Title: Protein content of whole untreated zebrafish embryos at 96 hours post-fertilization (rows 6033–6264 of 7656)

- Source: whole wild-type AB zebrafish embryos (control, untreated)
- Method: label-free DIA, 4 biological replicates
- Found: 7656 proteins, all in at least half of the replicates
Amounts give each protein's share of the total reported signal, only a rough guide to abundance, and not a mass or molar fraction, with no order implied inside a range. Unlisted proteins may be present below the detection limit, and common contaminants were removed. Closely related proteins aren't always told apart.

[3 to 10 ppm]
{"Gene": "abcc1", "Description": "ABC-type glutathione-S-conjugate transporter"}
{"Gene": "ace", "Description": "Angiotensin-converting enzyme"}
{"Gene": "acot7", "Description": "Cytosolic acyl coenzyme A thioester hydrolase isoform X1"}
{"Gene": "acoxl", "Description": "Acyl-coenzyme A oxidase"}
{"Gene": "agk", "Description": "Acylglycerol kinase, mitochondrial"}
{"Gene": "alg11", "Description": "GDP-Man:Man(3)GlcNAc(2)-PP-Dol alpha-1,2-mannosyltransferase"}
{"Gene": "ank1a", "Description": "Ankyrin-1-like isoform X6"}
{"Gene": "ankrd13", "Description": "Ankyrin repeat domain 13A"}
{"Gene": "arb2a", "Description": "Cotranscriptional regulator ARB2A homolog"}
{"Gene": "arf6b", "Description": "ADP-ribosylation factor 6"}
{"Gene": "arfgef1", "Description": "Brefeldin A-inhibited guanine nucleotide-exchange protein 1 isoform X1"}
{"Gene": "arfgef2", "Description": "ADP-ribosylation factor guanine nucleotide-exchange factor 2 (brefeldin A-inhibited)"}
{"Gene": "arfip2a", "Description": "ADP-ribosylation factor interacting protein 2a isoform X1"}
{"Gene": "ARHG", "Description": "Ras homolog family member Gb"}
{"Gene": "arhgap4b", "Description": "Rho GTPase-activating protein 4b"}
{"Gene": "arid4b", "Description": "AT-rich interactive domain-containing protein 4B isoform X1"}
{"Gene": "arih1", "Description": "E3 ubiquitin-protein ligase arih1"}
{"Gene": "arpc5l", "Description": "Actin-related protein 2/3 complex subunit 5"}
{"Gene": "astn1", "Description": "Astrotactin-1 isoform X1"}
{"Gene": "asun", "Description": "Protein asunder homolog isoform X1"}
{"Gene": "atad1a", "Description": "Outer mitochondrial transmembrane helix translocase"}
{"Gene": "bmp1a", "Description": "Metalloendopeptidase"}
{"Gene": "bsna", "Description": "Protein bassoon isoform X1"}
{"Gene": "btbd8", "Description": "Si:ch73-389b16.2"}
{"Gene": "bzw2", "Description": "eIF5-mimic protein 1"}
{"Gene": "c11orf15", "Description": "TMEM9 domain family, member B"}
{"Gene": "c1qtnf3", "Description": "Alpha-methylacyl-CoA racemase"}
{"Gene": "c24h7orf50", "Description": "Uncharacterized protein C7orf50 homolog"}
{"Gene": "cc2d1b", "Description": "Coiled-coil and C2 domain-containing 1B"}
{"Gene": "ccnl1", "Description": "Cyclin-L1"}
{"Gene": "cercam", "Description": "Cerebral endothelial cell adhesion molecule"}
{"Gene": "chordc1a", "Description": "Cysteine and histidine-rich domain (CHORD)-containing 1a"}
{"Gene": "chrna1", "Description": "Acetylcholine receptor subunit alpha"}
{"Gene": "cicb", "Description": "Protein capicua homolog isoform X1"}
{"Gene": "clpxb", "Description": "ATP-dependent Clp protease ATP-binding subunit clpX-like, mitochondrial"}
{"Gene": "col16a1", "Description": "Collagen alpha-1(XVI) chain isoform X1"}
{"Gene": "col7a1l", "Description": "Collagen alpha-1(VII) chain"}
{"Gene": "coro2ba", "Description": "Coronin"}
{"Gene": "cplx2a", "Description": "Complexin 2"}
{"Gene": "ctnnd2a", "Description": "Catenin (cadherin-associated protein), delta 2a"}
{"Gene": "ddx31", "Description": "ATP-dependent RNA helicase"}
{"Gene": "dhrs7b", "Description": "Dehydrogenase/reductase SDR family member 7B"}
{"Gene": "dlg1", "Description": "Disks large homolog 1"}
{"Gene": "dnajc25", "Description": "DnaJ homolog subfamily C member 25"}
{"Gene": "DNCL2A", "Description": "Dynein light chain roadblock"}
{"Gene": "dtd2", "Description": "D-aminoacyl-tRNA deacylase 2"}
{"Gene": "ears2", "Description": "Nondiscriminating glutamyl-tRNA synthetase EARS2, mitochondrial"}
{"Gene": "ehhadh", "Description": "Peroxisomal bifunctional enzyme"}
{"Gene": "ei24", "Description": "Etoposide-induced protein 2.4 homolog"}
{"Gene": "eif2ak4", "Description": "non-specific serine/threonine protein kinase"}
{"Gene": "eipr1", "Description": "EARP-interacting protein homolog"}
{"Gene": "eml1", "Description": "Echinoderm microtubule-associated protein-like 1 isoform X1"}
{"Gene": "erc2", "Description": "ERC protein 2 isoform X1"}
{"Gene": "fa03b09", "Description": "Transmembrane 9 superfamily member"}
{"Gene": "fa03d07", "Description": "SUMO specific peptidase 3b"}
{"Gene": "FAAH", "Description": "Fatty acid amide hydrolase"}
{"Gene": "fam133", "Description": "Protein FAM133"}
{"Gene": "fam160b1", "Description": "Family with sequence similarity 160 member B1"}
{"Gene": "fb34b10", "Description": "Ribosome biogenesis protein NSA2 homolog"}
{"Gene": "fb54d08", "Description": "Protein tyrosine phosphatase 4A1"}
{"Gene": "fbxo11", "Description": "F-box protein 11a"}
{"Gene": "fbxo28", "Description": "F-box only protein 28"}
{"Gene": "fc08c07", "Description": "DNA topoisomerase 2"}
{"Gene": "fc15a12", "Description": "Elongin-A"}
{"Gene": "fe11c08", "Description": "Inhibitor of growth protein"}
{"Gene": "fi18g12", "Description": "receptor protein-tyrosine kinase"}
{"Gene": "fi32c03", "Description": "Si:ch211-250e5.16 protein"}
{"Gene": "fkbp10a", "Description": "peptidylprolyl isomerase"}
{"Gene": "fut8a", "Description": "Alpha-(1,6)-fucosyltransferase"}
{"Gene": "galnt12", "Description": "Polypeptide N-acetylgalactosaminyltransferase"}
{"Gene": "gnb2", "Description": "Guanine nucleotide-binding protein G(I)/G(S)/G(T) subunit beta-2 isoform X1"}
{"Gene": "gpam", "Description": "Glycerol-3-phosphate acyltransferase 1, mitochondrial"}
{"Gene": "HCII", "Description": "Heparin cofactor 2 isoform X1"}
{"Gene": "herc2", "Description": "HECT-type E3 ubiquitin transferase"}
{"Gene": "hmcn1", "Description": "Hemicentin-1 isoform X1"}
{"Gene": "hoxb5a", "Description": "Homeobox protein Hox-B5a"}
{"Gene": "ier3ip1", "Description": "Immediate early response 3-interacting protein 1"}
{"Gene": "igf1ra", "Description": "Tyrosine-protein kinase receptor"}
{"Gene": "ikk2", "Description": "IkappaB kinase"}
{"Gene": "ints4", "Description": "Integrator complex subunit 4"}
{"Gene": "ints6l", "Description": "Integrator complex subunit 6"}
{"Gene": "jmjd1cb", "Description": "Lysine-specific demethylase"}
{"Gene": "kat5a", "Description": "Histone acetyltransferase"}
{"Gene": "kdsr", "Description": "3-dehydrosphinganine reductase"}
{"Gene": "kng1", "Description": "Kininogen-1 isoform X1"}
{"Gene": "lancl1", "Description": "Glutathione S-transferase LANCL1"}
{"Gene": "LOC100333185", "Description": "DnaJ homolog subfamily C member 30"}
{"Gene": "LOC101882355", "Description": "Transmembrane protein 43-like"}
{"Gene": "LOC101886743", "Description": "Uncharacterized protein LOC101886743"}
{"Gene": "LOC103911589", "Description": "Uncharacterized LOC103911589"}
{"Gene": "LOC108182769", "Description": "Uncharacterized protein LOC108182769"}
{"Gene": "LOC110438517", "Description": "Protein disulfide-isomerase TMX3-like"}
{"Gene": "LOC407643", "Description": "Alpha-2-macroglobulin-like protein 1"}
{"Gene": "LOC556989", "Description": "Myosin-IIIb isoform X1"}
{"Gene": "LOC794872", "Description": "Procollagen C-endopeptidase enhancer b"}
{"Gene": "LOC797620", "Description": "V-set domain-containing T-cell activation inhibitor 1-like"}
{"Gene": "lrch3", "Description": "Leucine-rich repeat and calponin homology domain-containing protein 3 isoform X1"}
{"Gene": "luzp1", "Description": "Leucine zipper protein 1"}
{"Gene": "magi1a", "Description": "Membrane-associated guanylate kinase, WW and PDZ domain-containing protein 1 isoform X1"}
{"Gene": "mapkap1", "Description": "Target of rapamycin complex 2 subunit MAPKAP1"}
{"Gene": "mapre3a", "Description": "Microtubule-associated protein, RP/EB family, member 3a isoform X1"}
{"Gene": "mark4b", "Description": "non-specific serine/threonine protein kinase"}
{"Gene": "mettl13", "Description": "eEF1A lysine and N-terminal methyltransferase"}
{"Gene": "mettl14", "Description": "N(6)-adenosine-methyltransferase non-catalytic subunit METTL14"}
{"Gene": "mia3", "Description": "MIA SH3 domain ER export factor 3"}
{"Gene": "mindy3", "Description": "Ubiquitin carboxyl-terminal hydrolase MINDY-3"}
{"Gene": "Mjd", "Description": "ubiquitinyl hydrolase 1"}
{"Gene": "mllt1a", "Description": "MLLT1 super elongation complex subunit a"}
{"Gene": "mrpl51", "Description": "Large ribosomal subunit protein mL51"}
{"Gene": "mrpl54", "Description": "Large ribosomal subunit protein mL54"}
{"Gene": "msraa", "Description": "peptide-methionine (S)-S-oxide reductase"}
{"Gene": "msto1", "Description": "Protein misato homolog 1"}
{"Gene": "mtss1la", "Description": "MTSS1-like protein isoform X1"}
{"Gene": "mtx1", "Description": "Metaxin"}
{"Gene": "myo5ab", "Description": "Unconventional myosin-Va"}
{"Gene": "naa20", "Description": "N-alpha-acetyltransferase 20"}
{"Gene": "ndufaf4", "Description": "NADH dehydrogenase [ubiquinone] 1 alpha subcomplex assembly factor 4"}
{"Gene": "noc3l", "Description": "Nucleolar complex protein 3 homolog"}
{"Gene": "noc4l", "Description": "Nucleolar complex protein 4 homolog"}
{"Gene": "nubp2", "Description": "Cytosolic Fe-S cluster assembly factor nubp2"}
{"Gene": "numb", "Description": "Numb"}
{"Gene": "nup42", "Description": "Nucleoporin NUP42"}
{"Gene": "ogfod3", "Description": "2-oxoglutarate and iron-dependent oxygenase domain-containing protein 3"}
{"Gene": "pard6alpha", "Description": "Partitioning defective 6 alpha"}
{"Gene": "pard6beta", "Description": "Partitioning defective 6 beta"}
{"Gene": "parp4", "Description": "Poly [ADP-ribose] polymerase"}
{"Gene": "pcdh1g27", "Description": "Protocadherin 1 gamma c 5 precursor"}
{"Gene": "pcdh2g13", "Description": "Protocadherin 2 gamma 12 precursor"}
{"Gene": "phka2", "Description": "Phosphorylase b kinase regulatory subunit"}
{"Gene": "pigt", "Description": "GPI transamidase component PIG-T"}
{"Gene": "plxnb1b", "Description": "Plexin b1b"}
{"Gene": "popdc1", "Description": "Popeye domain-containing protein 1"}
{"Gene": "ppm1e", "Description": "Ca/calmodulin-dependent protein kinase phosphatase-N"}
{"Gene": "ppp2r5a", "Description": "Serine/threonine protein phosphatase 2A regulatory subunit"}
{"Gene": "prmt6", "Description": "Protein arginine N-methyltransferase 6"}
{"Gene": "prox1", "Description": "Prospero homeobox 1a"}
{"Gene": "ptgr2", "Description": "Prostaglandin reductase 2"}
{"Gene": "pura", "Description": "Purine-rich element-binding protein Ab"}
{"Gene": "pxnb", "Description": "Serine/arginine repetitive matrix protein 2-like isoform X1"}
{"Gene": "rabgef1", "Description": "Rab5 GDP/GTP exchange factor isoform X1"}
{"Gene": "rassf6", "Description": "Ras association domain-containing protein 6 isoform X1"}
{"Gene": "reln", "Description": "Reelin"}
{"Gene": "rfx2", "Description": "DNA-binding protein RFX2"}
{"Gene": "rnasekb", "Description": "Ribonuclease kappa-B"}
{"Gene": "rnu3ip2", "Description": "Ribosomal RNA-processing 9, U3 small nucleolar RNA-binding protein"}
{"Gene": "S100A1", "Description": "Protein S100"}
{"Gene": "sb:cb936", "Description": "Interferon-related developmental regulator 2"}
{"Gene": "sc:d0645", "Description": "CD276 antigen isoform X1"}
{"Gene": "scaf4b", "Description": "SR-related CTD-associated factor 4b"}
{"Gene": "sec16a", "Description": "Protein transport protein sec16"}
{"Gene": "si:ch211-11g18.1", "Description": "Noelin isoform 1"}
{"Gene": "si:ch211-155i15.2", "Description": "Cytochrome P450, family 2, subfamily K, polypeptide16"}
{"Gene": "si:ch211-203b8.5", "Description": "Cyclin-L1"}
{"Gene": "si:ch211-207d6.2", "Description": "Sickle tail protein homolog isoform X1"}
{"Gene": "si:ch211-220a11.1", "Description": "Methylcytosine dioxygenase TET"}
{"Gene": "si:ch211-22i13.2", "Description": "Si:ch211-22i13.2"}
{"Gene": "si:ch211-66e2.5", "Description": "Hemicentin-1-like"}
{"Gene": "si:ch73-217n20.1", "Description": "Sushi, von Willebrand factor type A, EGF and pentraxin domain-containing protein 1 isoform X1"}
{"Gene": "si:ch73-386h18.1", "Description": "Zinc finger homeobox 3"}
{"Gene": "si:dkey-12j5.1", "Description": "Probable assembly chaperone of rpl4"}
{"Gene": "si:dkey-166d12.2", "Description": "Rap1 GTPase-activating protein 1 isoform X2"}
{"Gene": "si:dkey-27p18.5", "Description": "Spectrin beta chain, non-erythrocytic 4-like isoform X1"}
{"Gene": "si:dkey-30h14.2", "Description": "Acyl-CoA:lysophosphatidylglycerol acyltransferase 1"}
{"Gene": "si:zfos-2330d3.3", "Description": "Microfibril-associated glycoprotein 4-like"}
{"Gene": "si:zfos-375h5.1", "Description": "Serine/arginine repetitive matrix protein 3"}
{"Gene": "slc30a9", "Description": "Proton-coupled zinc antiporter SLC30A9, mitochondrial"}
{"Gene": "slc4a4b", "Description": "Anion exchange protein"}
{"Gene": "slc6a4a", "Description": "Transporter"}
{"Gene": "snf8", "Description": "Vacuolar-sorting protein SNF8"}
{"Gene": "sox19a", "Description": "Transcription factor Sox-19a"}
{"Gene": "stard5", "Description": "StAR-related lipid transfer protein 5"}
{"Gene": "sulf2a", "Description": "Extracellular sulfatase"}
{"Gene": "supv3l1", "Description": "ATP-dependent RNA helicase SUPV3L1, mitochondrial"}
{"Gene": "tmem131", "Description": "Transmembrane protein 131 isoform X1"}
{"Gene": "tnpo1", "Description": "Transportin-1"}
{"Gene": "trim35-28", "Description": "Tripartite motif containing 35-28"}
{"Gene": "trmt1", "Description": "tRNA (Guanine(26)-N(2))-dimethyltransferase isoform X1"}
{"Gene": "trmt10a", "Description": "tRNA methyltransferase 10 homolog A"}
{"Gene": "ube2cbp", "Description": "E3 ubiquitin-protein ligase E3D"}
{"Gene": "ubr3", "Description": "E3 ubiquitin-protein ligase ubr3"}
{"Gene": "urb2", "Description": "Unhealthy ribosome biogenesis protein 2 homolog"}
{"Gene": "usf2", "Description": "Upstream transcription factor 1, like isoform X1"}
{"Gene": "usp2a", "Description": "Ubiquitin carboxyl-terminal hydrolase"}
{"Gene": "vdrb/vdra", "Description": "Vitamin D3 receptor B"}
{"Gene": "vps26b", "Description": "Vacuolar protein sorting-associated protein 26B"}
{"Gene": "vps26bl/vps26b", "Description": "Vacuolar protein sorting-associated protein 26B-like"}
{"Gene": "vwa1", "Description": "von Willebrand factor A domain-containing protein 1"}
{"Gene": "wu:fa56a05", "Description": "folate gamma-glutamyl hydrolase"}
{"Gene": "wu:fb10c07", "Description": "Lysophosphatidylcholine acyltransferase 4"}
{"Gene": "wu:fb82g04", "Description": "RNA helicase"}
{"Gene": "wu:fb99f04", "Description": "Serine/threonine-protein kinase RIO1"}
{"Gene": "zCNRv1", "Description": "Cadherin-related neuronal receptor variable 1"}
{"Gene": "zdhhc17", "Description": "Palmitoyltransferase ZDHHC17"}
{"Gene": "zg07", "Description": "Frizzled 7b"}
{"Gene": "zgc:101094", "Description": "Leucine carboxyl methyltransferase 1"}
{"Gene": "zgc:101132", "Description": "COMM domain-containing protein 5"}
{"Gene": "zgc:101673", "Description": "Cytochrome P450, family 2, subfamily AA, polypeptide 8"}
{"Gene": "zgc:101851", "Description": "UPF0538 protein C2orf76 homolog"}
{"Gene": "zgc:103473", "Description": "Mevalonate kinase"}
{"Gene": "zgc:110510", "Description": "Menin"}
{"Gene": "zgc:110639", "Description": "Pseudouridine-5'-phosphatase"}
{"Gene": "zgc:110643", "Description": "Peroxisomal carnitine O-octanoyltransferase"}
{"Gene": "zgc:110672", "Description": "Nuclear receptor subfamily 2 group C member 1"}
{"Gene": "zgc:112961", "Description": "Peptidyl-tRNA hydrolase 1 homolog (S. cerevisiae)"}
{"Gene": "zgc:113267", "Description": "T-complex 11 (Mouse)-like 1"}
{"Gene": "zgc:113333", "Description": "beta-N-acetylhexosaminidase"}
{"Gene": "zgc:152779", "Description": "DnaJ homolog subfamily C member 1 precursor"}
{"Gene": "zgc:153818", "Description": "Microfibril-associated glycoprotein-1"}
{"Gene": "zgc:158236", "Description": "Wiskott-Aldrich syndrome protein family member"}
{"Gene": "zgc:162780", "Description": "Novel protein"}
{"Gene": "zgc:163009", "Description": "ATP-binding cassette sub-family A member 5 isoform X1"}
{"Gene": "zgc:55386", "Description": "Adiponectin receptor 1b"}
{"Gene": "zgc:55578", "Description": "RAB28, member RAS oncogene family"}
{"Gene": "zgc:55781", "Description": "UPF0415 protein C7orf25 homolog"}
{"Gene": "zgc:56325", "Description": "Transcription elongation factor"}
{"Gene": "zgc:56430", "Description": "Platelet-activating factor acetylhydrolase IB subunit gamma"}
{"Gene": "zgc:56444", "Description": "Galactocerebrosidase"}
{"Gene": "zgc:56630", "Description": "small monomeric GTPase"}
{"Gene": "zgc:64106", "Description": "Zgc:64106"}
{"Gene": "zgc:73138", "Description": "Elongation factor 1-alpha"}
{"Gene": "zgc:73350", "Description": "FAM3 metabolism-regulating-signaling molecule A"}
{"Gene": "zgc:76920", "Description": "2-hydroxyacyl-CoA lyase 1"}
{"Gene": "zgc:91912", "Description": "Threonine aldolase 1"}
{"Gene": "zgc:92548", "Description": "LIM domain-binding 2b"}
{"Gene": "zgc:92630", "Description": "Dehydrogenase/reductase SDR family member 11-like isoform X1"}
{"Gene": "zgc:92785", "Description": "Proteasome inhibitor PI31 subunit"}
{"Gene": "zgc:92794", "Description": "Ribonuclease P protein subunit p25-like protein"}
{"Gene": "zgpat", "Description": "Zinc finger CCCH-type with G patch domain-containing protein"}
{"Gene": "znf319b", "Description": "Zinc finger protein 319"}
{"Gene": "znf362b", "Description": "Zgc:162623 protein"}
{"Gene": "zng1", "Description": "Zinc-regulated GTPase metalloprotein activator 1"}
{"Gene": "zwilch", "Description": "Protein zwilch homolog"}